Homo sapiens Zinc finger and BTB domain-containing protein 10 (ZBTB10) [Q96DT7]

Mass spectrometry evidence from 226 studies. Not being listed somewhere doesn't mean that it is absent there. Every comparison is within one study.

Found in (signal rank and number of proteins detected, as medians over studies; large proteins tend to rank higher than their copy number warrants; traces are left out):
• prostate tumor orthograft (Homo sapiens with Mus musculus)	no. 640 of 3000 (1 study)
• D283 Med cells	no. 1500 of 9600 (1 study)
• 22Rv1 cells	no. 1300 of 5200 (7 studies, 1000 to 1800)
• MEL202 R625G-DEG cells	no. 1700 of 7900 (1 study)
• IGROV1 cells	no. 1400 of 5200 (1 study)
• HFFF-TERT fibroblasts (Homo sapiens with Human betaherpesvirus 5)	no. 1800 of 7800 (1 study)
• prostate cancer cells	no. 2300 of 9600 (1 study)
• naive pluripotent stem cells	no. 1600 of 4300 (1 study)
• Flp-In T-REx 293 cells	no. 2200 of 8300 (1 study)
• pluripotent stem cells	no. 1900 of 5600 (1 study)
• SK-N-BE(2) cells (Homo sapiens with Human alphaherpesvirus 3)	no. 1900 of 5600 (1 study)
• blastocyst	no. 2400 of 5800 (1 study)
• OMM2.3 cells	no. 1800 of 3300 (1 study)
• VCaP cells	no. 2600 of 6300 (2 studies, 2300 to 2800)
• NCI-H660 cells	no. 3200 of 9500 (1 study)
• RC-K8 cells	no. 2900 of 7800 (1 study)
• HFFF2 cells (Homo sapiens with Human betaherpesvirus 5)	no. 2800 of 6800 (1 study)
• hESC-derived organoids	no. 2900 of 7200 (1 study)
• trophectoderm-like cells	no. 3200 of 8600 (1 study)
• 293T cells	no. 3000 of 7600 (1 study)
• 293T cells (Homo sapiens with Severe acute respiratory syndrome coronavirus 2)	no. 3000 of 7600 (1 study)
• LNCaP cells	no. 2900 of 6300 (4 studies, 2500 to 3900)
• SK-BR-3 cells	no. 2800 of 5700 (2 studies, 2600 to 2900)
• Huh7 cells (Homo sapiens with Severe acute respiratory syndrome coronavirus 2)	no. 2800 of 5900 (2 studies, 2800 to 2900)
• ovarian clear cell carcinoma cells	no. 2900 of 6100 (1 study)
• HEK293 cells	no. 3100 of 7100 (27 studies, middle half 2400 to 3900)
• iPSC-derived neurons	no. 3400 of 8100 (3 studies, 3000 to 5600)
• Huh7 cells	no. 3300 of 7600 (7 studies, 2800 to 4400)
• embryoid bodies	no. 2700 of 4700 (1 study)
• HEK293T cells	no. 3300 of 7100 (21 studies, middle half 2700 to 3500)
• iPSC-derived neuronal cells	no. 3400 of 7600 (1 study)
• MCF-7 cells	no. 3400 of 7400 (7 studies, 2000 to 5200)
• foreskin fibroblasts	no. 3700 of 9000 (1 study)
• HAP1 cells	no. 3400 of 7100 (9 studies, middle half 2900 to 4600)
• iPSC-derived dopaminergic neurons	no. 3800 of 8800 (1 study)
• KBM-7 cells	no. 3600 of 7500 (1 study)
• QBI-293 cells	no. 3400 of 7000 (1 study)
• neural stem cells	no. 3800 of 8400 (2 studies, 3300 to 4200)
• OVCAR-8 cells	no. 3200 of 6000 (1 study)
• glioblastoma cells	no. 3900 of 8700 (2 studies, 2900 to 4900)
• BeWo b30 cells	no. 2700 of 4000 (1 study)
• NT2-D1 cells	no. 3000 of 5000 (1 study)
• OCI-Ly1 cells	no. 3800 of 7900 (1 study)
• UM-UC-3 cells	no. 3100 of 5200 (1 study)
• BE(2)-C cells	no. 3700 of 7400 (1 study)
• U2OS cells	no. 3800 of 7800 (6 studies, 3300 to 5900)
• Huh7 xenograft tumor (Homo sapiens with Mus musculus)	no. 2900 of 4400 (1 study)
• KYSE-270 cells	no. 4000 of 8300 (1 study)
• PC-3 cells	no. 3900 of 7700 (2 studies, 2900 to 4900)
• embryonic stem cells	no. 4000 of 8100 (4 studies, 2700 to 5100)
• neural progenitor cells	no. 3800 of 7500 (2 studies, 3100 to 4600)
• SK-OV-3 cells	no. 3100 of 4900 (1 study)
• HCT116 cells	no. 4100 of 8100 (8 studies, middle half 3300 to 5300)
• colon cancer cells	no. 3600 of 6100 (1 study)
• medulloblastoma	no. 4200 of 8200 (1 study)
• T-ALL cells	no. 4000 of 7500 (1 study)
• medulloblastoma tumor	no. 4300 of 8300 (1 study)
• SK-N-BE(2) cells	no. 3800 of 6600 (2 studies, 2700 to 5000)
• SK-MEL-28 cells	no. 5100 of 11000 (1 study)
• Huh7 cells (Homo sapiens with MERS coronavirus)	no. 4000 of 6900 (1 study)
• MDA-MB-468 cells	no. 4700 of 8800 (2 studies, 4300 to 5000)
• Flp-In 293 cells	no. 4400 of 7700 (1 study)
• MAST109 cells	no. 4800 of 8700 (1 study)
• LPS141 cells	no. 4200 of 6600 (1 study)
• NB1 cells	no. 4700 of 8300 (2 studies, 4600 to 4800)
• stem cell-derived cerebral organoids	no. 3800 of 5600 (1 study)
• DLD-1 cells	no. 5000 of 9300 (2 studies, 4500 to 5400)
• Huh7 cells (Homo sapiens with SARS coronavirus)	no. 4200 of 6500 (1 study)
• endothelial colony forming cells	no. 4800 of 8300 (1 study)
• TT cells	no. 4700 of 8100 (1 study)
• iPSC-derived neural cells	no. 4800 of 8300 (1 study)
• SUM159PT cells	no. 4300 of 6400 (1 study)
• iPSC-derived midbrain progenitor cells	no. 4400 of 6700 (1 study)
• 1321N1 cells	no. 5600 of 11000 (1 study)
• KCNR cells	no. 5000 of 8700 (1 study)
• DU145 cells	no. 4200 of 6000 (1 study)
• SK-MEL-2 cells	no. 4400 of 6600 (1 study)
• SH-SY5Y cells	no. 5200 of 9000 (6 studies, 4500 to 5700)
• induced pluripotent stem cells	no. 4800 of 7800 (9 studies, middle half 4500 to 5200)
• Mast97 cells	no. 5100 of 8700 (1 study)
• dermal microvascular endothelial cells	no. 4400 of 6500 (1 study)
• cancer cell lines	no. 4700 of 7300 (1 study)
• BT-549 cells	no. 4800 of 7500 (1 study)
• SU.86.86 cells	no. 5000 of 7900 (1 study)
• WM239A cells	no. 4700 of 7100 (1 study)
• A549 cells	no. 5300 of 8700 (2 studies, 4300 to 6200)
• HEK293 Flp-In cells	no. 5200 of 8400 (1 study)
• Merkel cell carcinoma xenograft tumor (Homo sapiens with Mus musculus)	no. 5900 of 11000 (1 study)
• HT-1080 cells	no. 5200 of 8200 (1 study)
• HepG2 cells	no. 5400 of 8400 (4 studies, 2900 to 6400)
• A375 cells	no. 5400 of 8500 (2 studies, 4900 to 5900)
• HUVEC	no. 5600 of 8900 (2 studies, 5400 to 5700)
• Jurkat cells	no. 5300 of 7700 (3 studies, 3200 to 5900)
• HT-29 cells	no. 5200 of 7500 (1 study)
• MDA-MB-231 cells	no. 5900 of 9500 (2 studies, 5800 to 6100)
• SEM cells	no. 5500 of 8100 (1 study)
• brain endothelial cells	no. 5700 of 8500 (1 study)
• aortic endothelial cells	no. 5800 of 8600 (1 study)
• lung endothelial cells	no. 5900 of 8500 (1 study)
• lentoid bodies	no. 6000 of 8700 (1 study)
• T-REx-293 cells	no. 6100 of 8900 (1 study)

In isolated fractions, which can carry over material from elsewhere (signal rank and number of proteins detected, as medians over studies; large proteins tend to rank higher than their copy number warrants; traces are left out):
• Huh7 cells, nucleus	no. 780 of 4200 (1 study)
• naive pluripotent stem cells, chromatin	no. 1100 of 5600 (1 study)
• HEK293 cells, chromatin	no. 1300 of 4500 (1 study)

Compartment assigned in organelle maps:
• nucleus	NCI-H2009 cells, HEK293 cells, iNeurons

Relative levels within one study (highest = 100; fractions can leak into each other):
• prostate cancer cell lines 100, autonomic ganglia cancer cell lines 85, endometrium cancer cell lines 77, ovary cancer cell lines 58, down to thyroid cancer cells 20
• SK-BR-3 cells 100, HCC1569 cells 68, HCC1187 cells 54, BT-549 cells 51, down to HCC70 cells 30
• CAL-51 cells 100, HCC1143 cells 72, MCF7 cells 37, HCC1419 cells 36, down to BT-20 cells 26
• HCC1599 cells 100, BT-549 cells 95, HCC2157 cells 74, SUM185PE cells 62, down to MDA-MB-453 cells 45
• embryoid bodies 100, embryonic stem cells 57, foreskin fibroblasts 49
• SUP-B15 cells 100, 697 cells 67, HPB-ALL cells 61, RCH-ACV cells 59, down to TALL-104 cells 17
• KYSE-270 cells 100, TT cells 66, SU.86.86 cells 43, COR-L24 cells 23
• HEK293T cells 100, SK-N-AS cells 36, Jurkat cells 25, CAL-33 cells 19
• HEK293T cells 100, U2OS cells 58, HCT116 cells 43, RPE1 cells 10
• Huh7 cells 100, HuH-6 cells 87, Hep3B cells 60, SNU-182 cells 55, down to SNU-387 cells 4
• Huh7 cells 100, Huh-6 cells 88, Hep3B cells 60, SNU-182 cells 55, down to SNU-387 cells 4
• IGROV1 cells 100, SK-OV-3 cells 30, KURAMOCHI cells 27, A2780 cells 16
• fractions of neural stem cells: nucleus 100, whole 27, cytosol 14

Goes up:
• 22Rv1 prostate cancer cells vs benign RWPE-1 cells, both in MEM, in human 22Rv1 prostate cancer cells vs human RWPE-1 benign prostate epithelial cells: 7.6-fold (n=3)
• embryoid bodies vs iPSCs, in embryoid bodies differentiated from human hi12 iPSCs vs human hi12 induced pluripotent stem cells: 1.4-fold (n=3)
• embryoid body differentiation vs undifferentiated stem cells, in embryoid bodies differentiated from human HS980 embryonic stem cells vs human HS980 embryonic stem cells: 1.7-fold (n=3)
• 5 µM FRB56 vs untreated, in patient-derived GNS166 glioma stem cells cultured as adherent neural stem cell cultures: 1.5-fold (n=4)
• MG132 (from 2 h after infection) vs no MG132, in vaccinia virus infection at 12 h, in human HFFF-TERT fibroblasts: 1.5-fold (n=3)
• narciclasine (24 h) vs DMSO, in human HMC3 microglial cells: 1.5-fold (n=3)
• elesclomol with CuCl2 vs vehicle (DMSO), in human HT-1080 fibrosarcoma cells: 1.3-fold (n=3)
• day 1 vs day 0 of neuronal differentiation, in H9 human embryonic stem cells differentiating into induced neurons by NGN2 induction: 1.8-fold (n=2)
• day 2 vs day 0 of neuronal differentiation, in H9 human embryonic stem cells differentiating into induced neurons by NGN2 induction: 1.8-fold (n=2)
• day 4 vs day 0 of neuronal differentiation, in H9 human embryonic stem cells differentiating into induced neurons by NGN2 induction: 1.4-fold (n=2)
• day 6 vs day 0 of neuronal differentiation, in H9 human embryonic stem cells differentiating into induced neurons by NGN2 induction: 1.5-fold (n=2); this study has 3 more such comparisons
• iPSC 201B7 vs parental dermal fibroblasts, in human induced pluripotent stem cells 201B7 vs human dermal fibroblasts HDF1388 in culture: quantified only in iPSC (n=3)
• day 3 of neuronal differentiation vs undifferentiated iPSCs, in human KOLF2.1J iPSCs differentiated into neurons in culture: 2.3-fold (n=5)
• day 7 of neuronal differentiation vs undifferentiated iPSCs, in human KOLF2.1J iPSCs differentiated into neurons in culture: 1.8-fold (n=5)
• day 1 vs day 0 of doxycycline-induced NGN3 differentiation, in human NGN3-inducible iPSC-derived neurons (NGN3m line) differentiated in culture: 1.7-fold (n=3)
• day 5 vs day 0 of doxycycline-induced NGN3 differentiation, in human NGN3-inducible iPSC-derived neurons (NGN3m line) differentiated in culture: 1.9-fold (n=3)
• day 4 of differentiation vs day 0 iPSCs, in human Ff-I01 iPSCs differentiated into hepatocyte-like cells in 2D culture: 6.9-fold (n=2)
• day 7 of differentiation vs day 0 iPSCs, in human Ff-I01 iPSCs differentiated into hepatocyte-like cells in 2D culture: 5.2-fold (n=3)
• day 9 of differentiation vs day 0 iPSCs, in human Ff-I01 iPSCs differentiated into hepatocyte-like cells in 2D culture: 3.1-fold (n=3)
• day 11 of differentiation vs day 0 iPSCs, in human Ff-I01 iPSCs differentiated into hepatocyte-like cells in 2D culture: 3.1-fold (n=3); this study has 3 more such comparisons
• differentiation day 2 (48 h) vs proliferating myoblasts (day -1), in immortalized human KM155C25 skeletal muscle satellite cells: 1.4-fold (n=3)
• differentiation day 3 (72 h) vs proliferating myoblasts (day -1), in immortalized human KM155C25 skeletal muscle satellite cells: 1.7-fold (n=3)
• differentiation day 4 (96 h) vs proliferating myoblasts (day -1), in immortalized human KM155C25 skeletal muscle satellite cells: 1.5-fold (n=3)
• LNCaP prostate cancer cells vs benign RWPE-1 cells, both in MEM, in human LNCaP prostate cancer cells vs human RWPE-1 benign prostate epithelial cells: 3.9-fold (n=3)
• large cell neuroendocrine carcinoma vs adenocarcinoma, in early-stage non-small cell lung cancer tumours: 1.7-fold (n=10)
• long-term zinc treatment vs untreated, in human PC-3 prostate cancer cells: 2.9-fold (n=3)
• CTCF degradation by IAA (48 h) vs untreated, in human SEM B-cell acute lymphoblastic leukemia cells carrying an auxin-inducible degron on CTCF: 1.4-fold (n=3)
• VZV infection (48 h) vs uninfected, in human SK-N-BE2 neuroblastoma cells: 2-fold (n=12)

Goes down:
• PeS-9 (4 µM, 48 h) vs DMSO vehicle, in human 22Rv1 prostate cancer cells: 1.6-fold (n=3)
• doxycycline-induced EWSR1-FLI1 knockdown vs untreated, in human CHLA-10 Ewing sarcoma cells with doxycycline-inducible EWSR1-FLI1 shRNA: 3.1-fold (n=3)
• cortical organoids (IDMA medium) vs undifferentiated iPSCs, in 10-week cortical organoids differentiated from human induced pluripotent stem cells vs human induced pluripotent stem cells (UCLiOO017-A-1 line): quantified only in iPSC (n=3)
• FBL knockdown vs scrambled control, 48 h, in cultured human cells: 1.3-fold (n=3)
• YRDC knockdown vs control knockdown, both in high threonine medium, in human GSC456 glioblastoma stem cells: 1.3-fold (n=4)
• gefitinib-resistant HCC827/GR vs parental HCC827, in human HCC827 lung adenocarcinoma cells: 3.9-fold (n=3)
• FLAG-UPF3A overexpression vs wild type, in human HEK293 cells: quantified only in wild type (n=4)
• MRPS31 knockout vs wild type, in human HEK293 cells: 1.8-fold (n=4)
• cycloheximide (100 µg/ml, 24 h) vs DMSO, in human HEK293 cells: 1.3-fold (n=3)
• 10 µM DUBTAC A1 (48 h) vs DMSO, in human Huh7 cells: 1.6-fold (n=3)
• Inflachromene (5 days) vs untreated, in proliferative early-passage human IMR90 lung fibroblasts: quantified only in untreated (n=3)
• DMAG-17 (3 days) vs untreated, in proliferative early-passage human IMR90 lung fibroblasts: 1.5-fold (n=3)
• replicative senescence vs proliferative cells, in human IMR90 lung fibroblasts: 1.7-fold (n=4)
• day 14 of neuronal induction vs undifferentiated iPSCs, in human iPSC-derived cells carrying doxycycline-inducible NGN2, cultured feeder-free: 1.6-fold (n=3)
• day 60 vs day 5 of maturation, cTnC D65A mutant, in human iPSC-derived cardiomyocytes: quantified only in D65A day 5 (n=3)
• iPSC-derived endothelial cells (day 21) vs undifferentiated iPSCs, in human iPSC-derived endothelial cells vs human induced pluripotent stem cells: 4-fold (n=3)
• passage 0 vs day 17 of differentiation, in human induced pluripotent stem cells differentiated into keratinocytes in culture: 1.5-fold (n=5)
• day 21 of neuronal differentiation vs undifferentiated iPSCs, in human KOLF2.1J iPSCs differentiated into neurons in culture: 1.7-fold (n=5)
• day 28 of neuronal differentiation vs undifferentiated iPSCs, in human KOLF2.1J iPSCs differentiated into neurons in culture: 3.7-fold (n=5)
• compound T (48 h) vs DMSO, in human LNCaP cells: 1.6-fold (n=3)
• doxycycline-induced CDS2 knockout vs DMSO vehicle, in human OMM2.5 uveal melanoma cells expressing Cas9 with a doxycycline-inducible CDS2 sgRNA: 1.4-fold (n=3)
• day 8 vs day 0 of neuronal induction, 2D culture, in human ReNcell neural stem cells differentiated into neurons: 1.9-fold (n=2)
• day 18 vs day 0 of neuronal induction, 2D culture, in human ReNcell neural stem cells differentiated into neurons: 1.9-fold (n=2)
• day 3 vs day 0 of neuronal induction, 3D culture, in human ReNcell neural stem cells differentiated into neurons: 1.4-fold (n=2)
• day 8 vs day 0 of neuronal induction, 3D culture, in human ReNcell neural stem cells differentiated into neurons: 1.7-fold (n=2)
• day 18 vs day 0 of neuronal induction, 3D culture, in human ReNcell neural stem cells differentiated into neurons: 1.8-fold (n=2)
• hypoxia vs normoxia, both at pH 6.4, in human SW1222 colorectal cancer cells: 3.1-fold (n=3)
• acidic pH 6.4 vs pH 7.4, both in hypoxia, in human SW1222 colorectal cancer cells: 2.2-fold (n=3)
• 2% DMSO vs N2B27 medium without DMSO, in human naive pluripotent stem cells differentiated in 2D culture toward trophectoderm: 1.7-fold

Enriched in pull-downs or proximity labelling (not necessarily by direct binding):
• BRD9-TurboID vs mCherry-TurboID control, in streptavidin pull-downs of biotinylated proteins from human A549 cells expressing BRD9-TurboID vs streptavidin pull-downs of biotinylated proteins from human A549 cells expressing mCherry-TurboID: quantified only in BRD9 untreated (n=3)
• BirA*-TLK2 pull-down vs BirA* alone, in streptavidin pull-downs of biotinylated proteins from human AD-293 cells transiently expressing BirA* fusions, grown with biotin: 2.3-fold (n=9)
• PU.1-BirA vs NLS-BirA, in BirA fusion streptavidin pull-downs from human CTV-1 cells: 4.6-fold (n=3)
• METTL3-BirA* (C-terminal) pull-down vs BirA* alone, in streptavidin BioID pull-downs from human HEK293 T-REx Flp-In cells: 2.1-fold (n=4)
• BirA*-METTL3 (N-terminal) pull-down vs BirA* alone, in streptavidin BioID pull-downs from human HEK293 T-REx Flp-In cells: 2.1-fold (n=4)
• TurboID-PARP7 pull-down vs parental cells without TurboID, in streptavidin pull-downs of biotinylated proteins from human HAP1 cells: quantified only in TurboID-PARP7 (n=3)
• TwinStrep-AMPK alpha1 pull-down vs vector control pull-down, in Strep affinity pull-downs from human HEK293T cells: 4.6-fold (n=3)
• HDAC1-BirA* pull-down vs BirA*-NLS, in streptavidin pull-downs from human HEK293T cells transiently expressing BirA* fusion proteins: 2.4-fold (n=3)
• BirA*-CoREST1 pull-down vs BirA*-NLS, in streptavidin pull-downs from human HEK293T cells transiently expressing BirA* fusion proteins: 2.2-fold (n=3)
• GFP-TRIB3 pull-down vs GFP alone, in anti-GFP pull-downs from human HEK293T cells transiently expressing GFP-fusion proteins: 61-fold (n=3)
• GFP-TRIB3 N-terminal deletion pull-down vs GFP alone, in anti-GFP pull-downs from human HEK293T cells transiently expressing GFP-fusion proteins: 20-fold (n=3)
• GFP-TRIB3 C-terminal deletion pull-down vs GFP alone, in anti-GFP pull-downs from human HEK293T cells transiently expressing GFP-fusion proteins: 78-fold (n=3)
• TurboID-FOXN4 pull-down vs TurboID alone, in streptavidin pull-downs from human 293T cells expressing TurboID: quantified only in FOXN4 bait (n=3)
• MAFG miniTurbo pull-down (DMSO) vs NLS-miniTurbo control, in streptavidin pull-downs of biotinylated proteins from human HEK293T cells expressing miniTurbo fusions: 13-fold (n=2)
• ZNF746 miniTurbo pull-down (DMSO) vs NLS-miniTurbo control, in streptavidin pull-downs of biotinylated proteins from human HEK293T cells expressing miniTurbo fusions: 6.1-fold (n=3)
• TTP zinc-finger mutant-APEX2 pull-down vs GFP-APEX2 control, in streptavidin pull-downs of APEX2-labelled proteins from doxycycline-induced human HEK293T cells expressing APEX2 fusion constructs: 2.2-fold (n=3)
• APEX2-lamin A fusion vs free APEX2, in streptavidin pull-downs of biotinylated proteins from live human HEK293T cells expressing APEX2 constructs: 2.7-fold (n=4)
• IRF9-TurboID vs TurboID-GFP, both with IFN-α2 for 120 min, in streptavidin pull-downs of biotinylated proteins from human MRC-5/hTERT lung fibroblasts expressing TurboID fusions: quantified only in IRF9 120 min (n=3)
• C/EBPα p42-BirA vs BirA alone, in neutravidin pull-downs of biotinylated proteins from human NB4 cells expressing BirA ligase: 3.7-fold (n=8)
• C/EBPα p30-BirA vs BirA alone, in neutravidin pull-downs of biotinylated proteins from human NB4 cells expressing BirA ligase: 3.7-fold (n=4)
• NS5 BioID vs negative control, in BioID proximity-labelled proteins from human T-REx HEK293 cells: 7-fold (n=4)
• TurboID-Δ133p53β pull-down vs TurboID alone, in streptavidin pull-downs from human U2OS Flp-In T-REx cells expressing TurboID fusions, induced with tetracycline for 24 h: 2.3-fold (n=3)
• SUMO2/3 pull-down vs IgG control pull-down, vehicle-treated, in RIME chromatin pull-downs from human VCaP cells: 45-fold (n=3)
• AR pull-down vs normal rabbit serum control pull-down, both with DHT for 2 h, in RIME chromatin pull-downs from human VCaP cells: quantified only in AR DMSO DHT (n=3)

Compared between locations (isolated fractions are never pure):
• hiPS cells vs HEK293 cells, both carrying inducible KRAB-dCas9, in Homo sapiens: 5.2-fold lower (n=3)
• nucleus vs whole cell input, in human neural stem cells: 3.4-fold higher (n=4)
• nucleus vs cytosol, in human neural stem cells: 6.7-fold higher (n=4)
• PC3 vs 22RV1 cells, both vehicle controls in full medium, in Homo sapiens: 2.3-fold lower (n=2)

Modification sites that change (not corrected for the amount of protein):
• K497 acetylation (Q96DT7): HDAC3 knockout with catalytically inactive HDAC3 vs wild type, in human HAP1 cells: 1.8-fold higher (n=3)
• S210 phosphorylation (Q96DT7): SARS-CoV-2 infection (24 h) vs mock, in human A549-ACE2 cells: 1.7-fold lower (n=3)
• S647 phosphorylation (Q96DT7): 4 days vs 0 min of differentiation, in human pluripotent stem cells differentiating into cerebral organoids: 1.9-fold higher (n=4)
• S680 phosphorylation (Q96DT7): 4 days vs 0 min of differentiation, in human pluripotent stem cells differentiating into cerebral organoids: 1.8-fold higher (n=4)
• T745 phosphorylation (Q96DT7): Salmonella infection (2 h) vs uninfected, in human HCT116 cells: 2.1-fold lower (n=3)